**Aedes aegypti 5574197, acetyl-CoA C-acyltransferase [Q17IM1]**

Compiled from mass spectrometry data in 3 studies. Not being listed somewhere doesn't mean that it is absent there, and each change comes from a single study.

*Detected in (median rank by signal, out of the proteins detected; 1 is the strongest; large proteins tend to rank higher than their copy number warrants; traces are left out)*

- testis (Aedes aegypti with Wolbachia pipientis) — rank 130 of 2400 (1 study)
- embryo (Aedes aegypti with Wolbachia pipientis) — rank 150 of 1000 (1 study)
- midgut — rank 350 of 2900 (1 study)
- Aag-2 cells (Aedes aegypti with Chikungunya virus) — rank 380 of 1300 (1 study)
- Aag-2 cells — rank 410 of 1400 (1 study)